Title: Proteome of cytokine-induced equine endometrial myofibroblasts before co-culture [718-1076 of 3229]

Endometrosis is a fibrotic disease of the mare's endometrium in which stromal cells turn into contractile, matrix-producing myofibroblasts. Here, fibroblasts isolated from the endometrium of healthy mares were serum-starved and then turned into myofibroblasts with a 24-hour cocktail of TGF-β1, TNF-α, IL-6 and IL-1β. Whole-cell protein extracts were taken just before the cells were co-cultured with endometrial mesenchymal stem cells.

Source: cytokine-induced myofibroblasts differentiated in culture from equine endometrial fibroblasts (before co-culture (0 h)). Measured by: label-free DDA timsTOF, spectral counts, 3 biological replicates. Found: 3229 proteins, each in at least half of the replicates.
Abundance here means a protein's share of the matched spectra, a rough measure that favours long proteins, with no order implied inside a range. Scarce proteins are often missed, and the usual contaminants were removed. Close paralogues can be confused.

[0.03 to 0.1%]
- Large ribosomal subunit protein eL21 (A0A3Q2HIA7)
- Ig-like domain-containing protein (A0A3Q2HJE2)
- Casein kinase II subunit alpha (A0A3Q2I8V6)
- NADP-dependent oxidoreductase domain-containing protein (A0A9L0R8X8)
- NAC-A/B domain-containing protein (A0A9L0RLJ6)
- Abl interactor 1 (ABI1) [A0A3Q2HIC5]
- Apoptotic chromatin condensation inducer 1 (ACIN1) [A0A3Q2LG36]
- Lysosomal acid phosphatase (ACP2) [A0A3Q2L3P0]
- N-acyl-aliphatic-L-amino acid amidohydrolase (ACY1) [A0A5F5PW22]
- Adenylate kinase 2, mitochondrial (AK2) [A0A9L0R6B1]
- Alkaline phosphatase (ALPL) [A0A3Q2GYF5]
- Annexin (ANXA3) [A0A9L0SID4]
- Apoptosis inhibitor 5 (API5) [A0A3Q2I292]
- Rho GTPase activating protein 1 (ARHGAP1) [A0A9L0R1P2]
- Atlastin GTPase 3 (ATL3) [F7BTZ8]
- Ataxin 2 like (ATXN2L) [A0A5F5PWD8]
- BCL2 associated X, apoptosis regulator (BAX) [A0A9L0RT93]
- Branched-chain-amino-acid aminotransferase (BCAT1) [A0A3Q2H525]
- Bleomycin hydrolase (BLMH) [A0A9L0SVW2]
- Basigin (BSG) [A0A3Q2GVR9]
- Carbonic anhydrase 3 (CA3) [P07450]
- Calcyclin-binding protein (CACYBP) [A0A9L0SIR0]
- Carbamoyl-phosphate synthetase 2, aspartate transcarbamylase, and dihydroorotase (CAD) [A0A3Q2H3W2]
- Calumenin (CALU) [A0A9L0T8S3]
- Calpain-1 catalytic subunit (CAPN1) [A0A9L0T9Z7]
- Cell cycle associated protein 1 (CAPRIN1) [A0A5F5PSJ5]
- Caveolin-1 (CAV1) [Q2QLB0]
- PAT complex subunit CCDC47 (CCDC47) [A0A9L0SZX9]
- CCN family member 2 (CCN2) [F6X0K3]
- Cytidine deaminase (CDA) [A0A9L0TJZ7]
- Cadherin-2 (CDH2) [A0A9L0T5A5]
- Canopy FGF signaling regulator 2 (CNPY2) [F7DEN7]
- Coatomer subunit epsilon (COPE) [A0A5F5PWR2]
- COP9 signalosome complex subunit 4 (COPS4) [A0A3Q2I1G9]
- Coronin (CORO1B) [F7CVF5]
- Copine 3 (CPNE3) [A0A3Q2LMR5]
- Cystathionine gamma-lyase (CTH) [A0A3Q2GTM7]
- CTP synthase (CTPS1) [A0A3Q2KTZ3]
- Carboxypeptidase (CTSA) [F6QJ78]
- Cytochrome c (CYCS) [P00004]
- Cytoplasmic FMR1-interacting protein (CYFIP1) [A0A9L0TLV0]
- CYFIP related Rac1 interactor B (CYRIB) [A0A3Q2GX35]
- m7GpppX diphosphatase (DCPS) [A0A9L0T761]
- Dimethylarginine dimethylaminohydrolase 2 (DDAH2) [F6TY61]
- ATP-dependent RNA helicase DDX1 (DDX1) [A0A5F5PUY6]
- Density-regulated protein (DENR) [F6X4Y8]
- RNA helicase (DHX15) [A0A9L0SH92]
- Dihydrolipoyl dehydrogenase (DLD) [A0A9L0SRJ5]
- DLG associated protein 4 (DLGAP4) [A0A9L0SFS1]
- DnaJ homolog subfamily B member 11 (DNAJB11) [A0A3Q2HHM4]
- Dynamin-1-like protein (DNM1L) [A0A3Q2HPL3]
- Deoxyhypusine hydroxylase (DOHH) [F6QI75]
- Dipeptidyl peptidase 7 (DPP7) [F6YP32]
- Dynein light intermediate chain (DYNC1LI2) [A0A9L0QZ59]
- Dynein light chain (DYNLL2) [A0A3Q2GTG5]
- Enoyl-CoA hydratase, mitochondrial (ECHS1) [F6QV70]
- EH domain containing 4 (EHD4) [F6SZJ2]
- Eukaryotic translation initiation factor 3 subunit H (EIF3H) [A0A3Q2HMN6]
- Eukaryotic translation initiation factor 3 subunit I (EIF3I) [A0A9L0T4T6]
- Eukaryotic translation initiation factor 3 subunit M (EIF3M) [A0A9L0S9F0]
- Endoglin (ENG) [A0A3Q2HJG4]
- receptor protein-tyrosine kinase (EPHA2) [A0A9L0T4B9]
- Endoplasmic reticulum metallopeptidase 1 (ERMP1) [A0A9L0SP89]
- ETHE1 persulfide dioxygenase (ETHE1) [F7CNI8]
- Adenosylhomocysteinase (F6VIG9)
- Family with sequence similarity 114 member A1 (FAM114A1) [A0A9L0SXF6]
- Phenylalanine--tRNA ligase alpha subunit (FARSA) [A0A3Q2IDW4]
- phenylalanine--tRNA ligase (FARSB) [A0A9L0R4T1]
- Fumarate hydratase, mitochondrial (FH) [A0A9L0TAV2]
- Formin homology 2 domain containing 1 (FHOD1) [A0A3Q2HTJ1]
- Far upstream element binding protein 3 (FUBP3) [F7BEY7]
- UDP-glucose 4-epimerase (GALE) [F6SUZ2]
- Guanine deaminase (GDA) [A0A9L0RFV4]
- glutamine--fructose-6-phosphate transaminase (isomerizing) (GFPT2) [F6Z640]
- GLI pathosis related 2 (GLIPR2) [A0A9L0RLJ1]
- Lactoylglutathione lyase (GLO1) [A0A9L0SSM0]
- G protein subunit alpha 13 (GNA13) [A0A9L0RUP7]
- Glucosamine-6-phosphate isomerase (GNPDA1) [A0A9L0SZQ7]
- Beta-hexosaminidase (HEXB) [F6VE62]
- Hepatocyte growth factor-regulated tyrosine kinase substrate (HGS) [A0A3Q2I4L2]
- Hypoxanthine phosphoribosyltransferase (HPRT1) [A0A9L0R2G8]
- Heat shock-related 70 kDa protein 2 (HSPA2) [A0A3Q2HZW1]
- Heat shock protein family B (small) member 6 (HSPB6) [A0A3Q2HPI8]
- Insulin degrading enzyme (IDE) [A0A9L0RR82]
- Isocitrate dehydrogenase (IDH3A) [A0A9L0R0J2]
- isopentenyl-diphosphate Delta-isomerase (IDI1) [F6S2D0]
- MICOS complex subunit MIC60 (IMMT) [F6R6Y0]
- Junction plakoglobin (JUP) [A0A5F5Q220]
- Kinesin light chain (KLC4) [A0A3Q2H8B3]
- Kynurenine--oxoglutarate transaminase 3 (KYAT3) [A0A3Q2HAK8]
- Lysosomal associated membrane protein 2 (LAMP2) [A0A9L0SCR1]
- Low-density lipoprotein receptor (LDLR) [A0A9L0RNR3]
- Galectin (LGALS3) [A0A3Q2GXQ7]
- LIM and senescent cell antigen-like-containing domain protein (LIMS1) [A0A5F5PFW2]
- Tubulin alpha chain (LOC100072403) [A0A3Q2HH45]
- PH domain-containing protein (LOC111771128) [A0A3Q2L326]
- Eukaryotic translation initiation factor 2 subunit 2 (LOC111772161) [A0A5F5PEA2]
- Pro-cathepsin H (LOC111775633) [A0A5F5PZT3]
- S-adenosylmethionine synthase (MAT2A) [F7CFY5]
- Methionine adenosyltransferase 2 subunit beta (MAT2B) [A0A3Q2GW29]
- S-methyl-5'-thioadenosine phosphorylase (MTAP) [F7C819]
- Myotrophin (MTPN) [A0A3Q2I4Z5]
- N-alpha-acetyltransferase 15, NatA auxiliary subunit (NAA15) [F7CDI5]
- N-acetyl-D-glucosamine kinase (NAGK) [A0A9L0R9Y8]
- NAD(P)H-hydrate epimerase (NAXE) [A0A3Q2LNW9]
- Nicastrin (NCSTN) [A0A3Q2LJE9]
- NADH dehydrogenase [ubiquinone] 1 alpha subcomplex subunit 9, mitochondrial (NDUFA9) [A0A5F5PUV9]
- NADH dehydrogenase [ubiquinone] iron-sulfur protein 3, mitochondrial (NDUFS3) [A0A3Q2HAB9]
- NADH dehydrogenase [ubiquinone] flavoprotein 2, mitochondrial (NDUFV2) [A0A9L0RXB1]
- Nuclear factor kappa B subunit 2 (NFKB2) [A0A3Q2HJX0]
- Nucleoside diphosphate kinase (NME1) [A0A3Q2HIZ6]
- proton-translocating NAD(P)(+) transhydrogenase (NNT) [A0A3Q2HMT7]
- NAD(P) dependent steroid dehydrogenase-like (NSDHL) [F6V9H5]
- 5'-nucleotidase (NT5E) [A0A3Q2H3I5]
- Nudix hydrolase 9 (NUDT9) [A0A3Q2HZH7]
- Nuclear mitotic apparatus protein 1 (NUMA1) [A0A5F5PZY4]
- K Homology domain-containing protein (PCBP2) [A0A3Q2H8C6]
- Programmed cell death 6 (PDCD6) [A0A9L0RZ59]
- Peptidase D (PEPD) [A0A5F5PU12]
- 6-phosphofructo-2-kinase/fructose-2,6-biphosphatase 3 (PFKFB3) [A0A3Q2GUI2]
- Phosphoacetylglucosamine mutase (PGM3) [A0A9L0RJ03]
- Membrane-associated progesterone receptor component 1 (PGRMC1) [A0A3Q2I489]
- Prohibitin (PHB1) [A0A3Q2H5B0]
- Prohibitin (PHB2) [A0A9L0THE7]
- Phosphatidylinositol 4-kinase type 2 (PI4K2A) [A0A9L0TCR9]
- Phosphatidylinositol transfer protein alpha isoform (PITPNA) [A0A9L0R7J4]
- Pyridoxal phosphate homeostasis protein (PLPBP) [A0A3Q2HLY4]
- Phosphomannomutase (PMM2) [A0A3Q2KWC3]
- Protein phosphatase 1 regulatory subunit 18 (PPP1R18) [A0A3Q2HXL7]
- Serine/threonine-protein phosphatase 2A 56 kDa regulatory subunit (PPP2R5D) [A0A3Q2L5S1]
- Serine/threonine-protein phosphatase (PPP5C) [F6RXJ7]
- Palmitoyl-protein thioesterase 1 (PPT1) [A0A3Q2HPS3]
- Protein prune homolog 2 (PRUNE2) [A0A5F5Q292]
- Proteasome subunit alpha type (PSMA3) [F7ANR3]
- Proteasome subunit alpha type (PSMA4) [F6Z688]
- Proteasome subunit alpha type (PSMA6) [A0A3Q2HJF4]
- Proteasome 20S subunit beta 1 (PSMB1) [F6YYB1]
- Proteasome subunit beta (PSMB2) [F6WL01]
- Proteasome subunit beta (PSMB4) [F7DF55]
- Proteasome subunit beta (PSMB5) [A0A5F5Q1R3]
- 26S proteasome regulatory subunit 8 (PSMC5) [A0A3Q2GWC1]
- 26S proteasome non-ATPase regulatory subunit 6 (PSMD6) [A0A5F5PW11]
- Paxillin (PXN) [A0A3Q2ICH4]
- Ras-related protein Rab-18 (RAB18) [A0A3Q2KIZ6]
- Ras-related protein Rab-2A (RAB2A) [A0A9L0R1Y9]
- small monomeric GTPase (RAP1B) [A0A5F5PF18]
- RNA binding motif protein 14 (RBM14) [A0A9L0SZX2]
- Receptor expression-enhancing protein (REEP5) [A0A9L0RD83]
- mRNA cap guanine-N7 methyltransferase (RNMT) [A0A5F5Q2C5]
- Ribosomal protein (RPL10A) [A0A9L0TBX2]
- Ribosomal protein L18 (RPL18) [A0A5F5Q4U9]
- Large ribosomal subunit protein eL30 (RPL30) [F6YBQ6]
- 60S ribosomal protein L32 (RPL32) [A0A9L0SPZ7]
- 40S ribosomal protein S6 (RPS6) [F6V9Q3]
- Ribosomal protein S6 kinase (RPS6KA3) [A0A9L0RE16]
- 40S ribosomal protein S8 (RPS8) [F7DW15]
- Small ribosomal subunit protein uS4 (RPS9) [A0A9L0RA62]
- RNA transcription, translation and transport factor protein (RTRAF) [A0A9L0RKT7]
- Protein S100-A10 (S100A10) [A0A9L0SA80]
- SUMO-activating enzyme subunit 1 (SAE1) [A0A3Q2HCA3]
- Carboxypeptidase (SCPEP1) [A0A3Q2H6B6]
- Succinate dehydrogenase [ubiquinone] iron-sulfur subunit, mitochondrial (SDHB) [A0A9L0SBP9]
- SEC24 homolog C, COPII coat complex component (SEC24C) [A0A3Q2GYG4]
- Selenide, water dikinase 1 (SEPHS1) [A0A5F5Q068]
- Serpin B10 (SERPINB10) [A0A5F5PNC6]
- Splicing factor 1 (SF1) [A0A5F5PHQ5]
- Splicing factor 3a subunit 3 (SF3A3) [A0A3Q2H6Z9]
- Sideroflexin-3 (SFXN3) [A0A9L0RMX7]
- Solute carrier family 25 member 24 (SLC25A24) [F6Z4N2]
- Solute carrier family 25 member 3 (SLC25A3) [A0A3Q2HPN0]
- Structural maintenance of chromosomes protein (SMC1A) [A0A5F5PWV0]
- Sorting nexin (SNX5) [A0A9L0TA91]
- Sorting nexin (SNX6) [A0A3Q2I7E7]
- Sperm associated antigen 9 (SPAG9) [A0A3Q2I8C4]
- Syntaxin-7 (STX7) [A0A3Q2I2V7]
- Activated RNA polymerase II transcriptional coactivator p15 (SUB1) [A0A3Q2HC47]
- Succinate--CoA ligase (SUCLG2) [A0A9L0R6G7]
- SGT1 homolog, MIS12 kinetochore complex assembly cochaperone (SUGT1) [A0A9L0TD53]
- Sad1 and UNC84 domain containing 2 (SUN2) [A0A3Q2HI11]
- Transgelin (TAGLN3) [F6ZBC3]
- Transaldolase (TALDO1) [F7BA40]
- TBC1 domain family member 13 (TBC1D13) [A0A9L0SV53]
- Tubulin folding cofactor B (TBCB) [F6UNW8]
- Testin (TES) [Q2QLB2]
- Protein-glutamine gamma-glutamyltransferase 2 (TGM2) [A0A9L0SSX2]
- Thimet oligopeptidase (THOP1) [A0A9L0TP23]
- Tight junction protein 1 (TJP1) [F6VAF4]
- Transmembrane p24 trafficking protein 9 (TMED9) [F6VM62]
- Transmembrane protein 43 (TMEM43) [A0A3Q2I1L2]
- Translocase of outer mitochondrial membrane 70 (TOMM70) [F6UZ00]
- Tripeptidyl-peptidase 2 (TPP2) [A0A3Q2KK21]
- Translin (TSN) [A0A9L0R156]
- Tubulin tyrosine ligase like 12 (TTLL12) [F6WRP1]
- Elongation factor Tu (TUFM) [F7E244]
- Splicing factor U2AF subunit (U2AF2) [A0A9L0R5N5]
- SUMO-activating enzyme subunit 2 (UBA2) [F7CZK0]
- Ubiquitin carboxyl-terminal hydrolase (UCHL3) [A0A9R1SJZ0]
- Unc-45 myosin chaperone A (UNC45A) [A0A3Q2HES9]
- Ubiquinol-cytochrome c reductase core protein 2 (UQCRC2) [A0A3Q2HMD7]
- Ubiquitin carboxyl-terminal hydrolase (USP14) [A0A3Q2HZB2]
- Vesicle amine transport 1 like (VAT1L) [F7BQE9]
- Prefoldin subunit 3 (VBP1) [A0A3Q2LR25]
- VPS26, retromer complex component A (VPS26A) [A0A9L0TPG2]
- 14-3-3 protein epsilon (YWHAE) [A0A5F5PYF1]

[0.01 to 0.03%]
- Acetoacetyl-CoA synthetase (AACS) [F6VZ42]
- Cytoplasmic aconitate hydratase (ACO1) [A0A3Q2I8C9]
- Adducin 1 (ADD1) [A0A3Q2I4E0]
- 4-trimethylaminobutyraldehyde dehydrogenase (ALDH9A1) [A0A9L0T384]
- AP-1 complex subunit mu-1 (AP1M1) [A0A5F5PY66]
- AP-3 complex subunit beta (AP3B1) [A0A3Q2I453]
- Adaptor related protein complex 3 subunit delta 1 (AP3D1) [A0A9L0RF01]
- Rho GDP dissociation inhibitor beta (ARHGDIB) [A0A9L0TM36]
- Rho guanine nucleotide exchange factor 2 (ARHGEF2) [A0A5F5PRZ2]
- ADP ribosylation factor like GTPase 8B (ARL8B) [A0A9L0RTD4]
- ATP synthase subunit d, mitochondrial (ATP5PD) [A0A5F5Q2Y2]
- ATPase H+ transporting V0 subunit a1 (ATP6V0A1) [F6V812]
- V-type proton ATPase subunit C (ATP6V1C1) [A0A3Q2I3H9]
- V-type proton ATPase subunit G (ATP6V1G1) [A0A3Q2IGG6]
- Barrier-to-autointegration factor (BANF1) [F6YEV8]
- B-cell receptor-associated protein (BCAP31) [F6V5V5]
- Biglycan (BGN) [O46403]
- Basic leucine zipper and W2 domains 1 (BZW1) [A0A3Q2HU27]
- Calcium voltage-gated channel auxiliary subunit alpha2delta 1 (CACNA2D1) [A0A3Q2H0H3]
- calcium/calmodulin-dependent protein kinase (CAMK2G) [A0A3Q2ID69]
- Caveolae associated protein 3 (CAVIN3) [F7DT73]
- Coiled-coil domain-containing protein 22 (CCDC22) [A0A3Q2I3R5]
- Chitinase domain-containing protein 1 (CHID1) [A0A3Q2I2N3]
- Cysteine and histidine-rich domain-containing protein 1 (CHORDC1) [A0A9L0TCZ6]
- UMP-CMP kinase (CMPK1) [F7D3E3]
- procollagen galactosyltransferase (COLGALT1) [F6UJY8]
- COP9 signalosome complex subunit 6 (COPS6) [A0A5F5PYU3]
- Casein kinase II subunit beta (CSNK2B) [F6UJ03]
- Cysteine and glycine-rich protein 2 (CSRP2) [A0A9L0RNX2]
- Collagen triple helix repeat containing 1 (CTHRC1) [A0A9L0RUN0]
- Dihydrolipoyllysine-residue succinyltransferase component of 2-oxoglutarate dehydrogenase complex, mitochondrial (DLST) [A0A3Q2H146]
- DnaJ heat shock protein family (Hsp40) member A2 (DNAJA2) [A0A9L0T557]
- DnaJ heat shock protein family (Hsp40) member C8 (DNAJC8) [A0A3Q2GTW6]
- Desmoplakin (DSP) [A0A9L0TDD3]
- Endothelin-converting enzyme 1 (ECE1) [A0A9L0TPB8]
- Eukaryotic translation initiation factor 3 subunit F (EIF3F) [A0A3Q2HYU2]
- Eukaryotic translation initiation factor 3 subunit J (EIF3J) [A0A5F5PU83]
- Eukaryotic initiation factor 4A-III (EIF4A3) [A0A9L0RF27]
- Eukaryotic translation initiation factor 4H (EIF4H) [A0A3Q2HI21]
- ELAV-like protein (ELAVL1) [A0A9L0SQX3]
- Elongin B (ELOB) [A0A3Q2HMR3]
- Elongin-C (ELOC) [F7D5C0]
- Enhancer of rudimentary homolog (ERH) [A0A9L0ST69]
- Fibulin-1 (FBLN1) [A0A3Q2GXX5]
- Four and a half LIM domains 3 (FHL3) [A0A9L0S576]
- Filamin A interacting protein 1 like (FILIP1L) [A0A3Q2H7X6]
- peptidylprolyl isomerase (FKBP2) [A0A9L0RI29]
- Folate hydrolase 1 (FOLH1) [A0A3Q2H7P5]
- G3BP stress granule assembly factor 2 (G3BP2) [A0A9L0TGG6]
- Polypeptide N-acetylgalactosaminyltransferase (GALNT2) [A0A3Q2HBT4]
- Trifunctional purine biosynthetic protein adenosine-3 (GART) [F6UW37]
- Guided entry of tail-anchored proteins factor 3, ATPase (GET3) [A0A9L0S463]
- GMP reductase (GMPR2) [A0A5F5PLT3]
- Golgin subfamily A conserved domain-containing protein (GOLGA2) [A0A3Q2H242]
- Golgi reassembly stacking protein 2 (GORASP2) [A0A9L0S2C7]
- Glypican-1 (GPC1) [A0A9L0TDD8]
- Growth factor receptor bound protein 2 (GRB2) [A0A5F5PPE4]
- Beta-glucuronidase (GUSB) [A0A9L0SCR8]
- glycogenin glucosyltransferase (GYG1) [A0A5F5PT34]
- H1.2 linker histone, cluster member (H1-2) [A0A9L0RHQ8]
- Huntingtin interacting protein 1 (HIP1) [A0A3Q2GY43]
- High mobility group box 2 (HMGB2) [A0A9L0S2C0]
- RRM domain-containing protein (HNRNPC) [A0A3Q2I630]
- Heteroous nuclear ribonucleoprotein R (HNRNPR) [A0A3Q2LLQ0]
- Homer scaffold protein 3 (HOMER3) [F6VIN3]
- Heterochromatin protein 1-binding protein 3 (HP1BP3) [A0A9L0SJG6]
- 10 kDa heat shock protein, mitochondrial (HSPE1) [A0A9L0SWR6]
- Isoamyl acetate-hydrolyzing esterase 1 homolog (IAH1) [A0A9L0SME8]
- Isocitrate dehydrogenase (IDH3B) [F7CXT7]
- Interleukin enhancer binding factor 2 (ILF2) [A0A3Q2HNK3]
- KIAA1671 (KIAA1671) [A0A3Q2HFP5]
- LEM domain nuclear envelope protein 2 (LEMD2) [A0A9L0S2N3]
- Mitochondrial proton/calcium exchanger protein (LETM1) [A0A9L0RB93]
- Leiomodin 1 (LMOD1) [A0A9L0RM97]
- Xanthine dehydrogenase/oxidase (LOC100054601) [A0A3Q2H3V8]
- SH3 domain-containing protein (LOC100055507) [A0A3Q2KXS3]
- LDL receptor related protein 1 (LRP1) [A0A9L0RB51]
- LUC7 like 2, pre-mRNA splicing factor (LUC7L2) [A0A9L0SMJ8]
- palmitoyl-protein hydrolase (LYPLA2) [A0A9L0R495]
- Alpha-mannosidase (MAN2A1) [A0A9L0R5P2]
- Malic enzyme (ME2) [A0A3Q2I9Q0]
- Protein MEMO1 (MEMO1) [F7CFC4]
- Interstitial collagenase (MMP1) [Q9XSZ5]
- Myosin regulatory light polypeptide 9 (MYL9) [A0A9L0RJA9]
- Myosin IB (MYO1B) [A0A3Q2HQR0]
- Unconventional myosin-Id (MYO1D) [A0A9L0RAJ5]
- N-alpha-acetyltransferase 50 (NAA50) [A0A9L0SRU9]
- NEDD8-activating enzyme E1 regulatory subunit (NAE1) [A0A9L0RPT4]
- NADH dehydrogenase [ubiquinone] flavoprotein 1, mitochondrial (NDUFV1) [A0A3Q2H8Z9]
- Na(+)/H(+) exchange regulatory cofactor NHE-RF (NHERF2) [A0A9L0RJ85]
- Notch receptor 2 (NOTCH2) [A0A3Q2HKN0]
- Cleavage and polyadenylation specificity factor subunit 5 (NUDT21) [A0A9L0R2V1]
- Nudix hydrolase 5 (NUDT5) [A0A9L0R751]
- Nuclear transport factor 2 (NUTF2) [F6XJB0]
- ubiquitinyl hydrolase 1 (OTUB1) [A0A9L0T072]
- Prolyl 3-hydroxylase 3 (P3H3) [F7A8D7]
- Poly(A) binding protein nuclear 1 (PABPN1) [A0A3Q2H663]
- Proliferating cell nuclear antigen (PCNA) [A0A9L0SGP3]
- Pyruvate dehydrogenase E1 component subunit alpha (PDHA1) [A0A3Q2GZV4]
- phosphoribosylformylglycinamidine synthase (PFAS) [A0A3Q2H810]
- Glycerol-3-phosphate phosphatase (PGP) [F6ZBD7]
- Phosphatidylinositol binding clathrin assembly protein (PICALM) [A0A3Q2HFK0]
- Pleckstrin homology domain containing O2 (PLEKHO2) [A0A3Q2I1Y0]
- NADPH--cytochrome P450 reductase (POR) [A0A9L0S2P0]
- PPFIA binding protein 1 (PPFIBP1) [A0A3Q2GXS0]
- Protein phosphatase 1G (PPM1G) [A0A9L0TEP5]
- Proteasome subunit beta (PSMB3) [A0A9L0RCS2]
- Proteasome 26S subunit, non-ATPase 14 (PSMD14) [A0A3Q2KQ99]
- Prostaglandin E synthase 3 (PTGES3) [A0A5F5PGD5]
- RAB31, member RAS onco family (RAB31) [A0A9L0TRS1]
- small monomeric GTPase (RAB5C) [F6QLC6]
- RAN binding protein 2 (RANBP2) [A0A9L0SJY9]
- Ran GTPase activating protein 1 (RANGAP1) [A0A9L0S1J0]
- Rap1 GTPase-GDP dissociation stimulator 1 (RAP1GDS1) [A0A9L0S1Q7]
- RNA binding motif protein 3 (RBM3) [A0A9L0SCE5]
- Regulator of chromosome condensation 2 (RCC2) [A0A3Q2GWN1]
- Reticulocalbin 2 (RCN2) [A0A3Q2HWB7]
- Ras homolog family member G (RHOG) [A0A9L0RB59]
- Arginyl aminopeptidase (RNPEP) [F6Y2D5]
- Ribosomal protein L19 (RPL19) [A0A9L0R695]
- Large ribosomal subunit protein uL23 (RPL23A) [A0A9R1SRV1]
- Small ribosomal subunit protein uS15 (RPS13) [A0A9L0SNN8]
- Small ribosomal subunit protein uS19 (RPS15) [A0A5F5PKB4]
- 40S ribosomal protein S16 (RPS16) [A0A9L0RTX8]
- Protein S100-A6 (S100A6) [O77691]
- Secernin 1 (SCRN1) [A0A9L0TL03]
- SEC23 interacting protein (SEC23IP) [A0A3Q2HJS5]
- Structural maintenance of chromosomes protein (SMC3) [A0A3Q2HBC4]
- Synaptosomal-associated protein (SNAP23) [A0A3Q2HTF1]
- Small nuclear ribonucleoprotein Sm D3 (SNRPD3) [A0A9L0SSG2]
- Sulfide quinone oxidoreductase (SQOR) [A0A9L0R6U6]
- Steroid receptor RNA activator 1 (SRA1) [F7CNG7]
- Sorcin (SRI) [A0A3Q2HYH6]
- Spermidine synthase (SRM) [A0A9L0TT57]
- Signal recognition particle subunit SRP68 (SRP68) [A0A9L0REJ1]
- SRP receptor subunit alpha (SRPRA) [A0A5F5PZQ6]
- Signal recognition particle receptor subunit beta (SRPRB) [A0A3Q2ICY3]
- Serine/arginine repetitive matrix 2 (SRRM2) [A0A5F5PZI8]
- Serine and arginine rich splicing factor 7 (SRSF7) [A0A3Q2HX46]
- Translocon-associated protein subunit alpha (SSR1) [A0A3Q2KW99]
- Thyroid hormone receptor associated protein 3 (THRAP3) [A0A3Q2I6P6]
- Thioredoxin related transmembrane protein 1 (TMX1) [A0A9L0T937]
- Torsin-1A-interacting protein 1 (TOR1AIP1) [A0A3Q2I9A2]
- Thyroid hormone receptor interactor 10 (TRIP10) [A0A3Q2HU88]
- Transient receptor potential cation channel subfamily A member 1 (TRPA1) [A0A9L0RDM7]
- U2 small nuclear RNA auxiliary factor 1 (U2AF1) [F6TZL2]
- E2 ubiquitin-conjugating enzyme (UBE2K) [A0A5F5PTZ6]
- Ubiquitin family domain containing 1 (UBFD1) [A0A9L0RU32]
- Uridine phosphorylase (UPP1) [F6UCN5]
- ubiquitinyl hydrolase 1 (USP9X) [F7CE06]
- Vesicle-associated membrane protein 3 (VAMP3) [A0A5F5PIH7]
- VAMP associated protein B and C (VAPB) [F7BJR6]
- Yes1 associated transcriptional regulator (YAP1) [A0A3Q2GXI1]
- Y-box binding protein 3 (YBX3) [A0A3Q2HCJ9]
- DBIRD complex subunit ZNF326 (ZNF326) [A0A9L0SH57]